## BGLU6 (Beta-glucosidase 6), Oryza sativa

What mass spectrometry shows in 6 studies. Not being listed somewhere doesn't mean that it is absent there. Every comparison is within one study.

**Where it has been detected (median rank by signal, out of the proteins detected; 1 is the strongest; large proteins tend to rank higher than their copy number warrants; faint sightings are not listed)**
* shoot: rank 1200 of 4300 (1 study)
* shoot (Oryza sativa with Rhizoctonia solani): rank 1200 of 4300 (1 study)
* leaf (Oryza sativa with Magnaporthe oryzae): rank 1400 of 2300 (1 study)
* seedling: rank 2800 of 4200 (1 study)
* leaf: rank 4100 of 6800 (4 studies, 1200 to 5300)

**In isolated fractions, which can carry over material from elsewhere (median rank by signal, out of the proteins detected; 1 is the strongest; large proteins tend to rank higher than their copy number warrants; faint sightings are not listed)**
* shoot, extracellular vesicles (Oryza sativa with Rhizoctonia solani): rank 640 of 3300 (1 study)
* shoot, extracellular vesicles: rank 1200 of 3900 (1 study)